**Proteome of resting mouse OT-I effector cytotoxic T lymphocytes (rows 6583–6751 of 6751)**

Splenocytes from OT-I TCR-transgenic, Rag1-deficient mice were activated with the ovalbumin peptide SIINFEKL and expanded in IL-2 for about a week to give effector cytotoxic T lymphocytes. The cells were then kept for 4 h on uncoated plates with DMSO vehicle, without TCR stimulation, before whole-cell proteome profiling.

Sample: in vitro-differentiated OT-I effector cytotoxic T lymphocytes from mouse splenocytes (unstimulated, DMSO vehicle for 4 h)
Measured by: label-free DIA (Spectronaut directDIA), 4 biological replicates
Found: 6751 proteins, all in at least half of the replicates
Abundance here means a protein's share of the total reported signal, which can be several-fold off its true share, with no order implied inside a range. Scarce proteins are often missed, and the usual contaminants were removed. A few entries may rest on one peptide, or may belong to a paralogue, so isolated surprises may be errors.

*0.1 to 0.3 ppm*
Adat1 (tRNA-specific adenosine deaminase 1) [Q9JHI2]
Adprm (Manganese-dependent ADP-ribose/CDP-alcohol diphosphatase) [Q99KS6]
Akr1b7 (Aldo-keto reductase family 1 member B7) [P21300]
Atp8a1 (Phospholipid-transporting ATPase IA) [P70704]
Bbip1 (BBSome-interacting protein 1) [J3QMK2]
Calcoco1 (Calcium-binding and coiled-coil domain-containing protein 1) [Q8CGU1]
Cpap (Centrosomal P4.1-associated protein) [Q569L8]
Crabp2 (Cellular retinoic acid-binding protein 2) [P22935]
Dapl1 (Death-associated protein-like 1) [Q9D757]
Dhx32 (Putative pre-mRNA-splicing factor ATP-dependent RNA helicase DHX32) [Q8BZS9]
Dop1a (Protein DOP1A) [Q8BL99]
Dpagt1 (UDP-N-acetylglucosamine--dolichyl-phosphate N-acetylglucosaminephosphotransferase) [P42867]
E2f3 (Transcription factor E2F3) [O35261]
Egr1 (Early growth response protein 1) [P08046]
Ercc5 (DNA excision repair protein ERCC-5) [P35689]
Fosb (Protein FosB) [P13346]
Gkap1 (G kinase-anchoring protein 1) [Q9JMB0]
Gtpbp6 (Putative GTP-binding protein 6) [Q3U6U5]
Ifit1 (Antiviral innate immune response effector IFIT1) [Q64282]
Itpripl1 (Inositol 1,4,5-trisphosphate receptor-interacting protein-like 1) [A2ASA8]
Lyrm7 (Complex III assembly factor LYRM7) [Q9DA03]
Lyst (Lysosomal-trafficking regulator) [P97412]
Ngrn (Neugrin) [Q99KS2]
Parp12 (Protein mono-ADP-ribosyltransferase PARP12) [Q8BZ20]
Pdcd7 (Programmed cell death protein 7) [Q9WTY1]
Pkp1 (Plakophilin-1) [P97350]
Pomk (Protein O-mannose kinase) [Q3TUA9]
Prkd3 (Serine/threonine-protein kinase D3) [Q8K1Y2]
Rnf5 (E3 ubiquitin-protein ligase RNF5) [O35445]
Scoc (Short coiled-coil protein) [Q78YZ6]
Sh2d5 (SH2 domain-containing protein 5) [Q8JZW5]
Slc25a35 (Solute carrier family 25 member 35) [Q5SWT3]
Slc9a9 (Sodium/hydrogen exchanger 9) [Q8BZ00]
Sys1 (Protein SYS1 homolog) [Q78S06]
Tigd2 (Tigger transposable element-derived protein 2) [Q0VBL1]
Tnfsf14 (Tumor necrosis factor ligand superfamily member 14) [Q9QYH9]
Traf4 (TNF receptor-associated factor 4) [Q61382]
Trim11 (E3 ubiquitin-protein ligase TRIM11) [Q99PQ2]
Trim41 (E3 ubiquitin-protein ligase TRIM41) [Q5NCC3]
Trub2 (Pseudouridylate synthase TRUB2, mitochondrial) [Q91WG3]
Ttyh3 (Protein tweety homolog 3) [Q6P5F7]
Ubash3b (Ubiquitin-associated and SH3 domain-containing protein B) [Q8BGG7]
Ube2d1 (Ubiquitin-conjugating enzyme E2 D1) [P61080]
Ugt1a2/Ugt1a9/Ugt1a1/… (UDP-glucuronosyltransferase 1-2) [P70691]
Xpr1 (Solute carrier family 53 member 1) [Q9Z0U0]
Yod1 (Ubiquitin thioesterase OTU1) [Q8CB27]
Znf319 (Zinc finger protein 319) [Q9ERR8]

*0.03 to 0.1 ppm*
A6H6S0 (Hect domain and RLD 3)
Ammecr1l (AMMECR1-like protein) [Q8JZZ6]
Ankrd49 (Ankyrin repeat domain-containing protein 49) [Q8VE42]
Anxa8 (Annexin A8) [O35640]
Arf2 (ADP-ribosylation factor 2) [Q8BSL7]
Armcx4 (Armadillo repeat-containing, X-linked 4) [E9PWM3]
Asap1 (Arf-GAP with SH3 domain, ANK repeat and PH domain-containing protein 1) [Q9QWY8]
Bcdin3d (RNA 5'-monophosphate methyltransferase) [Q91YP1]
Bora (Protein aurora borealis) [Q8BS90]
Cd80 (T-lymphocyte activation antigen CD80) [Q00609]
Cebpg (CCAAT/enhancer-binding protein gamma) [P53568]
Clcn5 (H(+)/Cl(-) exchange transporter 5) [Q9WVD4]
Clk4 (Dual specificity protein kinase CLK4) [O35493]
Coa5 (Cytochrome c oxidase assembly factor 5) [Q99M07]
Col4a1 (Collagen alpha-1(IV) chain) [P02463]
Cramp1 (Protein cramped-like) [Q6PG95]
Creld1 (Protein disulfide isomerase Creld1) [Q91XD7]
Ctsg (Cathepsin G) [P28293]
Dnajb5 (DnaJ homolog subfamily B member 5) [O89114]
Ermn (Ermin) [Q5EBJ4]
Fbxl6 (F-box/LRR-repeat protein 6) [Q9QXW0]
Fignl1 (Fidgetin-like protein 1) [Q8BPY9]
Filip1l (Filamin A-interacting protein 1-like) [Q6P6L0]
Flcn (Folliculin) [Q8QZS3]
Gatc (Glutamyl-tRNA(Gln) amidotransferase subunit C, mitochondrial) [Q8CBY0]
Glrx2 (Glutaredoxin-2, mitochondrial) [Q923X4]
Gls2 (Glutaminase liver isoform, mitochondrial) [Q571F8]
Gsdma2/Gsdma3/Gsdma (Gasdermin-A2) [Q32M21]
Gtpbp10 (GTP-binding protein 10) [Q8K013]
Hmg20b (SWI/SNF-related matrix-associated actin-dependent regulator of chromatin subfamily E member 1-related) [Q9Z104]
Hps1 (BLOC-3 complex member HPS1) [O08983]
Idnk (Probable gluconokinase) [Q8R0J8]
Ifi203 (Interferon-activable protein 203) [O35368]
Inip (SOSS complex subunit C) [Q3TXT3]
Lat2 (Linker for activation of T-cells family member 2) [Q9JHL0]
Limk1 (LIM domain kinase 1) [P53668]
Maco1 (Macoilin) [Q7TQE6]
Mettl23 (Histone-arginine methyltransferase METTL23) [A2AA28]
Mgme1 (Mitochondrial genome maintenance exonuclease 1) [Q9CXC3]
Mindy1 (Ubiquitin carboxyl-terminal hydrolase MINDY-1) [Q76LS9]
Mknk1 (MAP kinase-interacting serine/threonine-protein kinase 1) [O08605]
Mvb12b (Multivesicular body subunit 12B) [Q6KAU4]
Ndufb8 (NADH dehydrogenase [ubiquinone] 1 beta subcomplex subunit 8, mitochondrial) [Q9D6J5]
Neu3 (Sialidase-3) [Q9JMH7]
Nr4a2 (Nuclear receptor subfamily 4 group A member 2) [Q06219]
P06330 (Ig heavy chain V region AC38 205.12)
P2ry14 (P2Y purinoceptor 14) [Q9ESG6]
Pdss1 (All trans-polyprenyl-diphosphate synthase PDSS1) [Q33DR2]
Phf12 (PHD finger protein 12) [Q5SPL2]
Pknox1 (Homeobox protein PKNOX1) [O70477]
Plcd1 (1-phosphatidylinositol 4,5-bisphosphate phosphodiesterase delta-1) [Q8R3B1]
Pof1b (Protein POF1B) [Q8K4L4]
Rexo5 (RNA exonuclease 5) [D3YW29]
Rtel1 (Regulator of telomere elongation helicase 1) [Q0VGM9]
Samd4b (Protein Smaug homolog 2) [Q80XS6]
Selenok (Selenoprotein K) [Q9JLJ1]
Senp6 (Sentrin-specific protease 6) [Q6P7W0]
Sestd1 (SEC14 domain and spectrin repeat-containing protein 1) [Q80UK0]
Setdb2 (Histone-lysine N-methyltransferase SETDB2) [Q8C267]
Slc16a10 (Monocarboxylate transporter 10) [Q3U9N9]
Slc31a1 (High affinity copper uptake protein 1) [Q8K211]
Slc35d2 (Nucleotide sugar transporter SLC35D2) [Q762D5]
Smim26 (Gene model 561, (NCBI)) [Q3V460]
Talpid3 (Protein TALPID3) [E9PV87]
Ttc17 (Tetratricopeptide repeat protein 17) [E9PVB5]
Ulk1 (Serine/threonine-protein kinase ULK1) [O70405]
Zbtb7b (Zinc finger and BTB domain-containing protein 7B) [Q64321]
Zhx1 (Zinc fingers and homeoboxes protein 1) [P70121]
Zkscan3 (Zinc finger protein with KRAB and SCAN domains 3) [Q91VW9]
Znf260/Znf146 (Zinc finger protein 260) [Q62513]
Zscan21 (Zinc finger and SCAN domain-containing protein 21) [Q07231]

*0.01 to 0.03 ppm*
Atg13 (Autophagy-related protein 13) [Q91YI1]
Batf (Basic leucine zipper transcriptional factor ATF-like) [O35284]
Btbd1 (BTB/POZ domain-containing protein 1) [P58544]
Ccdc82 (Coiled-coil domain-containing protein 82) [Q6PG04]
E9PYR1 (F-box and leucine-rich repeat protein 18)
Egr2 (E3 SUMO-protein ligase EGR2) [P08152]
Gabarapl1 (Gamma-aminobutyric acid receptor-associated protein-like 1) [Q8R3R8]
Grcc10 (Protein C10) [O35127]
Haghl (Hydroxyacylglutathione hydrolase-like protein) [Q9DB32]
Itga3 (Integrin alpha-3) [Q62470]
Jchain (Immunoglobulin J chain) [P01592]
Malsu1 (Mitochondrial assembly of ribosomal large subunit protein 1) [Q9CWV0]
Mrtfb (Myocardin-related transcription factor B) [P59759]
Pak1 (Serine/threonine-protein kinase PAK 1) [O88643]
Pde4dip (Myomegalin) [Q80YT7]
Ppp1r16b (Protein phosphatase 1 regulatory inhibitor subunit 16B) [Q8VHQ3]
Ptger2 (Prostaglandin E2 receptor EP2 subtype) [Q62053]
Rad51c (DNA repair protein RAD51 homolog 3) [Q924H5]
Slc26a2 (Sulfate transporter) [Q62273]
Slc38a7 (Sodium-coupled neutral amino acid transporter 7) [Q8BWH0]
Smox (Spermine oxidase) [Q99K82]
Tnrc6c (Trinucleotide repeat-containing gene 6C protein) [Q3UHC0]
Ubn1 (Ubinuclein-1) [Q4G0F8]
Usp37 (Ubiquitin carboxyl-terminal hydrolase 37) [Q8C0R0]
Xcl1 (Lymphotactin) [P47993]
Xpa (DNA repair protein complementing XP-A cells homolog) [Q64267]
Zbtb17 (Zinc finger and BTB domain-containing protein 17) [Q60821]
Zkscan1 (Zinc finger protein with KRAB and SCAN domains 1) [Q8BGS3]
Znf526 (Zinc finger protein 526) [Q8BI66]

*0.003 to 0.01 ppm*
D3YWF5 (NKAP domain-containing 1)
Gab2 (GRB2-associated-binding protein 2) [Q9Z1S8]
Med29 (Mediator of RNA polymerase II transcription subunit 29) [Q9DB91]
Ppbp (Chemokine (C-X-C motif) ligand 7, isoform CRA_b) [Q9EQI5]
Rbm4b (RNA-binding protein 4B) [Q8VE92]
Rgl2 (Ral guanine nucleotide dissociation stimulator-like 2) [Q61193]
Rtn4ip1 (NAD(P)H oxidoreductase RTN4IP1, mitochondrial) [Q924D0]

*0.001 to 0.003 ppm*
Cbx2 (Chromobox protein homolog 2) [P30658]
N4bp2l1 (NEDD4-binding protein 2-like 1) [Q3V2Q8]
Ss18l2 (SS18-like protein 2) [Q9D174]
Tax1bp3 (Tax1-binding protein 3) [Q9DBG9]

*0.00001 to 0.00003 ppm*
Chst11 (Carbohydrate sulfotransferase 11) [Q9JME2]
Herpud2 (Homocysteine-responsive endoplasmic reticulum-resident ubiquitin-like domain member 2 protein) [Q9JJC9]
Kat2a (Histone acetyltransferase KAT2A) [Q9JHD2]
Lbh (Protein LBH) [Q9CX60]

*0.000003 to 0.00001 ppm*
Il3 (Interleukin-3) [P01586]
Ltb (Lymphotoxin-beta) [P41155]
Mettl25 (Probable methyltransferase-like protein 25) [Q6NXH8]
Rab39b (Ras-related protein Rab-39B) [Q8BHC1]
Rreb1 (Ras-responsive element-binding protein 1) [Q3UH06]
Tnfrsf11b (Tumor necrosis factor receptor superfamily member 11B) [O08712]
Znrf1 (E3 ubiquitin-protein ligase ZNRF1) [Q91V17]